== PA14_61870 (Dipeptidase), Pseudomonas aeruginosa ==

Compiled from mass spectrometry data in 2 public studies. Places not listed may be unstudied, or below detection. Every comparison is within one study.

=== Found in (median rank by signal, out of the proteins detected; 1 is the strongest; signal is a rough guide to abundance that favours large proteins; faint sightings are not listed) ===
- cultured cells  rank 2800 of 4400 (1 study)

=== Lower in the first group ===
- 10 µM calprotectin vs untreated [Pseudomonas aeruginosa PA14 cells grown in metal-replete chemically defined medium]: 14× (n=5)
- transition to carbon starvation (immediately after switch) vs 48 h nitrogen starvation [Pseudomonas aeruginosa UCBPP-PA14 cells in MOPS minimal medium]: 1.5× (n=4)
- 24 h carbon starvation (after nitrogen starvation) vs 48 h nitrogen starvation [Pseudomonas aeruginosa UCBPP-PA14 cells in MOPS minimal medium]: 6.7× (n=4)
- nutrient-replete growth vs 48 h nitrogen starvation [Pseudomonas aeruginosa UCBPP-PA14 cells in MOPS minimal medium]: 1.8× (n=4)